Title: Neurospora crassa rps-25 (Small ribosomal subunit protein eS25)

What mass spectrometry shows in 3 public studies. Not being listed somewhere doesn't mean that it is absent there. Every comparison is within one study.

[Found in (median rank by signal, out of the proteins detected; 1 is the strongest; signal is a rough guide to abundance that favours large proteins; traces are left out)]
- cultured cells — no. 510 of 3200 (2 studies, 180 to 840)
- mycelium — no. 720 of 3600 (1 study)
- conidia — no. 880 of 3600 (1 study)